**CELE_F44E5.4, Heat shock protein 70, Caenorhabditis elegans**

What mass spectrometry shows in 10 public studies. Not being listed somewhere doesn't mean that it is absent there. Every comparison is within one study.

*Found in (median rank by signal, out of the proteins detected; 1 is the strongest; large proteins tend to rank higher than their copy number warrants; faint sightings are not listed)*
* whole worm [rank 610 of 1400 (1 study)]
* whole organism [rank 1200 of 4200 (2 studies, 970 to 1400)]
* young adult [rank 1800 of 5200 (2 studies, 1100 to 2600)]

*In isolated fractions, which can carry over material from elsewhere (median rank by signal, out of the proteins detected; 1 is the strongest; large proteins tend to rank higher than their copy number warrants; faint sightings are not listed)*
* whole animal, polysomes [rank 140 of 2900 (1 study)]
* whole animal, insoluble fraction [rank 240 of 3900 (1 study)]
* whole-animal lysate, insoluble fraction [rank 560 of 2700 (1 study)]
* whole-animal lysate, soluble fraction [rank 890 of 4000 (1 study)]

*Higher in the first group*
* daf-2(e1370) vs wild type, both at day 15 of adulthood [whole adult C. elegans worms]: 2× (n=4)
* cisplatin (300 ug/ml, 6 h) vs untreated [1-day-old adult Caenorhabditis elegans wild-type worms]: 3× (n=4)
* cisplatin (300 ug/ml, 6 h) vs untreated, in sek-1 mutants [1-day-old adult Caenorhabditis elegans sek-1 mutant worms]: 4.3× (n=4)

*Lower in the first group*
* UV-B (60 mJ/cm2, 6 h) vs mock treatment [whole L1 larvae of Caenorhabditis elegans (wild type N2)]: 2.4× (n=5)
* UV-B (60 mJ/cm2, 6 h) vs mock treatment [whole L1 larvae of Caenorhabditis elegans lin-52(n771) mutants]: 1.5× (n=5)
* tif-1A RNAi vs control RNAi at adult day 12 [whole adult Caenorhabditis elegans worms fed E. coli HT115]: 1.8× (n=5)